**ZXDA (Zinc finger X-linked protein ZXDA), Homo sapiens**

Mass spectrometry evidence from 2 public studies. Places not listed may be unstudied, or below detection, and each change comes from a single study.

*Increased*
* human HEK cells with inducible His-tagged AFG3L2; doxycycline-induced AFG3L2 E408Q vs uninduced (DMSO): 1.7x (n=5)

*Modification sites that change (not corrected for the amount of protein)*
* S34 phosphorylation (P98168): human BT-474 cells; 10% serum (10 min) vs untreated: 2.3x higher (n=4)
* S34 phosphorylation (P98168): human cardiac myocytes (HCM) in culture; 10% serum (10 min) vs untreated: 4x higher (n=4)